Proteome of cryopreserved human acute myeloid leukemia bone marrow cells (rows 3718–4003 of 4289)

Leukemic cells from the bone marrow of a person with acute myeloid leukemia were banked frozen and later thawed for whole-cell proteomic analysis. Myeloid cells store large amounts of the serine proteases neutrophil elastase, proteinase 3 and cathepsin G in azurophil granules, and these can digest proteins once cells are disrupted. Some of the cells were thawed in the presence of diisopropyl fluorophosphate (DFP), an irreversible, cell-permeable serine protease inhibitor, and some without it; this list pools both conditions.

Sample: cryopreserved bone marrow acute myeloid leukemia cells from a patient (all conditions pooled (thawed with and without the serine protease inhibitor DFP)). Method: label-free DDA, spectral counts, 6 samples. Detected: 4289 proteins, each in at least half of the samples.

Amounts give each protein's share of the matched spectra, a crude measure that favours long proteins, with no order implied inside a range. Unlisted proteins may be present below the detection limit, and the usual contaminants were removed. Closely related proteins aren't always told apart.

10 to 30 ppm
- Mannosyltransferase (A0A087WZ62)
- Protein AAR2 homolog (AAR2)
- ATP-binding cassette sub-family C member 4 (ABCC4)
- Actin-related protein 6 (ACTR6)
- Adhesion G protein-coupled receptor E2 (ADGRE2)
- N(4)-(beta-N-acetylglucosaminyl)-L-asparaginase (AGA)
- A-kinase anchor protein 17A (AKAP17A)
- E3 ubiquitin-protein ligase AMFR (AMFR)
- Anaphase-promoting complex subunit 10 (ANAPC10)
- Anoctamin-10 (ANO10)
- Apolipoprotein C-I (APOC1)
- Apolipoprotein D (APOD)
- AT-rich interactive domain-containing protein 4A (ARID4A)
- E3 ubiquitin-protein ligase ARIH2 (ARIH2)
- Protein ARK2N (ARK2N)
- ADP-ribosylation factor-like protein 1 (ARL1)
- Armadillo repeat-containing protein 1 (ARMC1)
- Armadillo repeat-containing protein 6 (ARMC6)
- Plasma membrane calcium-transporting ATPase 1 (ATP2B1)
- Aurora kinase B (AURKB)
- Galactosylgalactosylxylosylprotein 3-beta-glucuronosyltransferase 3 (B3GAT3)
- BRISC and BRCA1-A complex member 1 (BABAM1)
- BAG family molecular chaperone regulator 4 (BAG4)
- B-cell CLL/lymphoma 7 protein family member A (BCL7A)
- Protein bicaudal D homolog 2 (BICD2)
- BMP-2-inducible protein kinase (BMP2K)
- Bromodomain-containing protein 9 (BRD9)
- BSD domain-containing protein 1 (BSDC1)
- Bone marrow stromal antigen 2 (BST2)
- UPF0449 protein C19orf25 (C19orf25)
- Guided entry of tail-anchored proteins factor CAMLG (CAMLG)
- Calpain-7 (CAPN7)
- Caspase-6 (CASP6)
- E3 SUMO-protein ligase CBX4 (CBX4)
- Coiled-coil domain-containing protein 134 (CCDC134)
- Cyclin-L1 (CCNL1)
- Cyclin-T1 (CCNT1)
- CMRF35-like molecule 8 (CD300A)
- CD302 antigen (CD302)
- Membrane cofactor protein (CD46)
- Leukocyte surface antigen CD47 (CD47)
- CD48 antigen (CD48)
- Ubiquitin-conjugating enzyme E2 R1 (CDC34)
- Major centromere autoantigen B (CENPB)
- Centromere protein V (CENPV)
- Ceramide synthase 6 (CERS6)
- Centrin-3 (CETN3)
- Craniofacial development protein 1 (CFDP1)
- Charged multivesicular body protein 6 (CHMP6)
- Chromatin accessibility complex protein 1 (CHRAC1)
- Cytosolic iron-sulfur assembly component 2B (CIAO2B)
- CLIP-associating protein 1 (CLASP1)
- C-type lectin domain family 12 member A (CLEC12A)
- Tetranectin (CLEC3B)
- Dual specificity protein kinase CLK3 (CLK3)
- Cap-specific mRNA (nucleoside-2'-O-)-methyltransferase 1 (CMTR1)
- CCR4-NOT transcription complex subunit 2 (CNOT2)
- COMM domain-containing protein 1 (COMMD1)
- COP9 signalosome complex subunit 7a (COPS7A)
- Cytochrome c oxidase subunit 7B, mitochondrial (COX7B)
- Cytochrome c oxidase subunit 8A, mitochondrial (COX8A)
- Ceruloplasmin (CP)
- Beta/gamma crystallin domain-containing protein 1 (CRYBG1)
- Diacylglycerol lipase-beta (DAGLB)
- m7GpppN-mRNA hydrolase (DCP2)
- DNA damage-binding protein 2 (DDB2)
- Probable ATP-dependent RNA helicase DDX49 (DDX49)
- ATP-dependent RNA helicase DDX55 (DDX55)
- Diacylglycerol O-acyltransferase 1 (DGAT1)
- Microprocessor complex subunit DGCR8 (DGCR8)
- Delta(24)-sterol reductase (DHCR24)
- UDP-N-acetylglucosamine--dolichyl-phosphate N-acetylglucosaminephosphotransferase (DPAGT1)
- Protein C-mannosyl-transferase DPY19L1 (DPY19L1)
- Kinetochore-associated protein DSN1 homolog (DSN1)
- D-aminoacyl-tRNA deacylase 1 (DTD1)
- E3 ubiquitin-protein ligase DTX3L (DTX3L)
- Dysferlin (DYSF)
- Transcription factor E2F3 (E2F3)
- E2F-associated phosphoprotein (EAPP)
- Evolutionarily conserved signaling intermediate in Toll pathway, mitochondrial (ECSIT)
- Elongation factor 1-alpha 2 (EEF1A2)
- GTPase Era, mitochondrial (ERAL1)
- Erbin (ERBIN)
- 3'-5' exoribonuclease 1 (ERI1)
- Steroid hormone receptor ERR1 (ESRRA)
- Exocyst complex component 8 (EXOC8)
- Protein FAM210B, mitochondrial (FAM210B)
- Fatty acyl-CoA reductase 1 (FAR1)
- Ferredoxin-2, mitochondrial (FDX2)
- Fragile X messenger ribonucleoprotein 1 (FMR1)
- Fibronectin type-III domain-containing protein 3A (FNDC3A)
- Tissue alpha-L-fucosidase (FUCA1)
- FYVE and coiled-coil domain-containing protein 1 (FYCO1)
- Ganglioside-induced differentiation-associated protein 2 (GDAP2)
- Gem-associated protein 4 (GEMIN4)
- Ribosome-releasing factor 2, mitochondrial (GFM2)
- GH3 domain-containing protein (GHDC)
- GDP-mannose 4,6 dehydratase (GMDS)
- Bifunctional UDP-N-acetylglucosamine 2-epimerase/N-acetylmannosamine kinase (GNE)
- Guanine nucleotide-binding protein G(I)/G(S)/G(O) subunit gamma-10 (GNG10)
- Golgi phosphoprotein 3-like (GOLPH3L)
- EKC/KEOPS complex subunit GON7 (GON7)
- Integral membrane protein GPR180 (GPR180)
- Maleylacetoacetate isomerase (GSTZ1)
- Putative GTP-binding protein 6 (GTPBP6)
- Glucoside xylosyltransferase 1 (GXYLT1)
- Glycophorin-C (GYPC)
- Protein Hikeshi (HIKESHI)
- HLA class II histocompatibility antigen, DM alpha chain (HLA-DMA)
- Histone PARylation factor 1 (HPF1)
- Voltage-gated hydrogen channel 1 (HVCN1)
- Immunoglobulin kappa variable 3D-20 (IGKV3D-20)
- Immunoglobulin kappa variable 4-1 (IGKV4-1)
- Inhibitor of nuclear factor kappa-B kinase-interacting protein (IKBIP)
- Integrator complex subunit 10 (INTS10)
- Integrator complex subunit 12 (INTS12)
- Integrator complex subunit 2 (INTS2)
- E3 ubiquitin-protein ligase Itchy homolog (ITCH)
- Integrin beta-7 (ITGB7)
- Intersectin-2 (ITSN2)
- Transcription factor JunD (JUND)
- E3 ubiquitin-protein ligase KCMF1 (KCMF1)
- DNA/RNA-binding protein KIN17 (KIN)
- Kinesin light chain 4 (KLC4)
- Histone-lysine N-methyltransferase 2D (KMT2D)
- La-related protein 4B (LARP4B)
- Leukocyte immunoglobulin-like receptor subfamily B member 1 (LILRB1)
- Protein LLP homolog (LLPH)
- Lipase maturation factor 2 (LMF2)
- Leupaxin (LPXN)
- Latexin (LXN)
- Transcription factor MafG (MAFG)
- Alpha-mannosidase 2x (MAN2A2)
- Mitogen-activated protein kinase 9 (MAPK9)
- Mediator of RNA polymerase II transcription subunit 11 (MED11)
- Mediator of RNA polymerase II transcription subunit 27 (MED27)
- Mitofusin-1 (MFN1)
- MIF4G domain-containing protein (MIF4GD)
- DNA mismatch repair protein Mlh1 (MLH1)
- Target of rapamycin complex subunit LST8 (MLST8)
- Mitochondrial pyruvate carrier 1 (MPC1)
- M-phase phosphoprotein 8 (MPHOSPH8)
- Large ribosomal subunit protein bL33m (MRPL33)
- Large ribosomal subunit protein mL54 (MRPL54)
- Male-specific lethal 1 homolog (MSL1)
- NADH-ubiquinone oxidoreductase chain 2 (MT-ND2)
- Translation initiation factor IF-3, mitochondrial (MTIF3)
- Mitochondrial transcription rescue factor 1 (MTRES1)
- Interferon-induced GTP-binding protein Mx1 (MX1)
- Interferon-induced GTP-binding protein Mx2 (MX2)
- Myosin-14 (MYH14)
- NAD kinase (NADK)
- Alpha-N-acetylglucosaminidase (NAGLU)
- Neurochondrin (NCDN)
- Complex I intermediate-associated protein 30, mitochondrial (NDUFAF1)
- NADH dehydrogenase [ubiquinone] 1 beta subcomplex subunit 2, mitochondrial (NDUFB2)
- Negative elongation factor C/D (NELFCD)
- Nuclear factor related to kappa-B-binding protein (NFRKB)
- NF-X1-type zinc finger protein NFXL1 (NFXL1)
- Nuclear transcription factor Y subunit alpha (NFYA)
- Ribosome biogenesis protein NOP53 (NOP53)
- Ribosome biogenesis protein NSA2 homolog (NSA2)
- Kinetochore-associated protein NSL1 homolog (NSL1)
- E3 SUMO-protein ligase NSE2 (NSMCE2)
- Cytosolic 5'-nucleotidase 3A (NT5C3A)
- Outer dense fiber protein 2 (ODF2)
- Protein odr-4 homolog (ODR4)
- 2-oxoglutarate and iron-dependent oxygenase domain-containing protein 3 (OGFOD3)
- Origin recognition complex subunit 4 (ORC4)
- Inactive ubiquitin thioesterase OTULINL (OTULINL)
- Poly(ADP-ribose) glycohydrolase (PARG)
- Pterin-4-alpha-carbinolamine dehydratase 2 (PCBD2)
- Chronophin (PDXP)
- Protein pelota homolog (PELO)
- Phosphorylated adapter RNA export protein (PHAX)
- GPI ethanolamine phosphate transferase 1 (PIGN)
- Phosphatidylinositol 5-phosphate 4-kinase type-2 gamma (PIP4K2C)
- Plasminogen receptor (KT) (PLGRKT)
- Arginine/serine-rich protein PNISR (PNISR)
- DNA polymerase epsilon subunit 4 (POLE4)
- DNA-directed RNA polymerases I, II, and III subunit RPABC2 (POLR2F)
- Serine/threonine-protein phosphatase 2A 56 kDa regulatory subunit gamma isoform (PPP2R5C)
- Protein kinase C iota type (PRKCI)
- Mitochondrial ribonuclease P catalytic subunit (PRORP)
- Testisin (PRSS21)
- N-acetyltaurine hydrolase (PTER)
- Tyrosine-protein phosphatase non-receptor type 12 (PTPN12)
- Receptor-type tyrosine-protein phosphatase eta (PTPRJ)
- Uncharacterized protein FLJ45252 (Q6ZSR9)
- Transcriptional regulator QRICH1 (QRICH1)
- Queuine tRNA-ribosyltransferase accessory subunit 2 (QTRT2)
- Ras-related protein Rab-9A (RAB9A)
- Prenylated Rab acceptor protein 1 (RABAC1)
- Ras-related protein Ral-B (RALB)
- RNA-binding protein 33 (RBM33)
- RNA-binding protein 45 (RBM45)
- RNA-binding protein 4B (RBM4B)
- RING finger and CHY zinc finger domain-containing protein 1 (RCHY1)
- Receptor expression-enhancing protein 4 (REEP4)
- Receptor expression-enhancing protein 5 (REEP5)
- RNA exonuclease 4 (REXO4)
- Refilin-B (RFLNB)
- Ribosomal oxygenase 2 (RIOX2)
- mRNA-capping enzyme (RNGTT)
- Ribosomal protein uL24-like (RPL26L1)
- Large ribosomal subunit protein eL29 (RPL29)
- Active regulator of SIRT1 (RPS19BP1)
- RRP15-like protein (RRP15)
- RING1 and YY1-binding protein (RYBP)
- Scavenger receptor class B member 1 (SCARB1)
- Histone-lysine N-methyltransferase SETD1A (SETD1A)
- Actin-histidine N-methyltransferase (SETD3)
- Shiftless antiviral inhibitor of ribosomal frameshifting protein (SHFL)
- Sialic acid-binding Ig-like lectin 5 (SIGLEC5/SIGLEC14)
- Suppressor of IKBKE 1 (SIKE1)
- Histone RNA hairpin-binding protein (SLBP)
- Neutral amino acid transporter A (SLC1A4)
- Mitochondrial outer membrane protein SLC25A46 (SLC25A46)
- Long-chain fatty acid transport protein 3 (SLC27A3)
- Long-chain fatty acid transport protein 4 (SLC27A4)
- Proton-coupled zinc antiporter SLC30A1 (SLC30A1)
- Sarcolemmal membrane-associated protein (SLMAP)
- Survival motor neuron protein (SMN1)
- Protein-lysine N-trimethyltransferase SMYD5 (SMYD5)
- Smad nuclear-interacting protein 1 (SNIP1)
- Protein spinster homolog 1 (SPNS1)
- Squalene monooxygenase (SQLE)
- SLIT-ROBO Rho GTPase-activating protein 2 (SRGAP2)
- Microtubule nucleation factor SSNA1 (SSNA1)
- Cohesin subunit SA-1 (STAG1)
- Serine/threonine-protein kinase 11-interacting protein (STK11IP)
- Syntaxin-8 (STX8)
- STAGA complex 65 subunit gamma (SUPT7L)
- Synaptogyrin-2 (SYNGR2)
- Synaptojanin-2-binding protein (SYNJ2BP)
- SUZ RNA-binding domain-containing (SZRD1)
- TBC1 domain family member 23 (TBC1D23)
- Serine/threonine-protein kinase TBK1 (TBK1)
- Ribosome quality control complex subunit TCF25 (TCF25)
- THAP domain-containing protein 11 (THAP11)
- Translation machinery-associated protein 16 (TMA16)
- Transmembrane protein 263 (TMEM263)
- Transmembrane protein 87A (TMEM87A)
- Sigma intracellular receptor 2 (TMEM97)
- Thiol S-methyltransferase TMT1B (TMT1B)
- DNA topoisomerase 3-beta-1 (TOP3B)
- Tropomyosin alpha-1 chain (TPM1)
- Tubulin polymerization-promoting protein family member 3 (TPPP3)
- TraB domain-containing protein (TRABD)
- Trafficking protein particle complex subunit 8 (TRAPPC8)
- Tetraspanin-14 (TSPAN14)
- Transthyretin (TTR)
- Gamma-tubulin complex component 2 (TUBGCP2)
- Gamma-taxilin (TXLNG)
- Ubiquitin-like modifier-activating enzyme 7 (UBA7)
- Ubiquitin-like domain-containing CTD phosphatase 1 (UBLCP1)
- Ubiquinol-cytochrome-c reductase complex assembly factor 3 (UQCC3)
- Cytochrome b-c1 complex subunit 10 (UQCR11)
- Ubiquitin carboxyl-terminal hydrolase 11 (USP11)
- Ubiquitin carboxyl-terminal hydrolase 16 (USP16)
- Valine--tRNA ligase, mitochondrial (VARS2)
- Proto-oncogene vav (VAV1)
- Deubiquitinating protein VCPIP1 (VCPIP1)
- Intermembrane lipid transfer protein VPS13A (VPS13A)
- Vacuolar protein sorting-associated protein 41 homolog (VPS41)
- Vacuolar protein sorting-associated protein 51 homolog (VPS51)
- Vesicle transport through interaction with t-SNAREs homolog 1B (VTI1B)
- Actin-binding protein WASF2 (WASF2)
- Putative WAS protein family homolog 3 (WASH3P/WASH2P)
- tRNA (guanine-N(7)-)-methyltransferase non-catalytic subunit WDR4 (WDR4)
- tRNA (34-2'-O)-methyltransferase regulator WDR6 (WDR6)
- WD repeat-containing protein 76 (WDR76)
- YTH domain-containing family protein 1 (YTHDF1)
- Zinc finger and BTB domain-containing protein 7B (ZBTB7B)
- Palmitoyltransferase ZDHHC13 (ZDHHC13)
- Zinc finger protein with KRAB and SCAN domains 4 (ZKSCAN4)
- Zinc finger MYM-type protein 2 (ZMYM2)
- Zinc finger MYND domain-containing protein 11 (ZMYND11)
- Zinc finger protein 131 (ZNF131)
- Zinc finger protein 362 (ZNF362)
- Zinc finger protein 418 (ZNF418)
- Zinc finger protein 48 (ZNF48)
- Zinc finger protein 658 (ZNF658)
- Zinc finger protein 668 (ZNF668)
- Zinc finger protein 691 (ZNF691)
- U2 small nuclear ribonucleoprotein auxiliary factor 35 kDa subunit-related protein 2 (ZRSR2)